Plasma metabolites 8 h after intravenous LPS versus saline in hyperlipidemic lactating Holstein cows

Fasted late-lactation Holstein cows receiving an intravenous triglyceride emulsion were given a single intravenous bolus of Escherichia coli lipopolysaccharide (endotoxin) or saline. Lipopolysaccharide activates innate immune cells through Toll-like receptor 4 and causes an acute systemic inflammatory response. Plasma collected 8 h after the bolus was profiled by untargeted LC-MS in negative ion mode.

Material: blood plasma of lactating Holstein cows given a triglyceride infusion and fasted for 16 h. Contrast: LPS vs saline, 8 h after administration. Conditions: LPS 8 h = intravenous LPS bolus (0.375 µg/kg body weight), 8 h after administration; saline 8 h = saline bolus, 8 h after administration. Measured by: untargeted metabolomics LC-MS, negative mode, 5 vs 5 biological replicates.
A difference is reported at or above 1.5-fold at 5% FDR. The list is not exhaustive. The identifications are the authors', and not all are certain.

Of 65 compounds tested, 5 were higher and 7 lower in “LPS 8 h” than in “saline 8 h”.

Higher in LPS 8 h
Lactic acid; 2.5-fold
Pyruvic acid; 2.4-fold
2-Hydroxyglutaric acid; 1.8-fold
Glucuronic acid; 1.8-fold
4-Hydroxybutyric acid; 1.6-fold

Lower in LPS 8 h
GABA; 2.9-fold
Pantothenic acid; 2.8-fold
Gentisic acid; 2.3-fold
2-Furoic acid; 2-fold
Citric acid; 2-fold
Heptanoic acid; 1.8-fold
N-Acetylvaline; 1.7-fold

Lactic and pyruvic acid rise while citric acid falls, a pattern consistent with a shift toward glycolysis and away from the citric acid cycle, possibly in activated leukocytes. Both groups were fasted and lipid-infused, so the comparison isolates endotoxin against that shared background, and each side consists of different cows.